Title: Lcp65Ac – Cuticle protein DCP2 in Drosophila melanogaster [P92181]

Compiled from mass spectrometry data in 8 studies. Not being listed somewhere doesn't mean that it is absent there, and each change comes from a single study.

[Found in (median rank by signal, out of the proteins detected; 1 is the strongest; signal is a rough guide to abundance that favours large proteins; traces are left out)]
* larva | #150 of 5100 (2 studies, 48 to 250)
* prepupa | #280 of 6900 (1 study)
* head | #700 of 5300 (3 studies, 600 to 3900)
* whole body | #830 of 3100 (1 study)
* midgut | #1100 of 2400 (1 study)

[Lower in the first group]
* salm knockdown vs wild type [indirect flight muscles of adult Drosophila melanogaster]: 3x (n=2)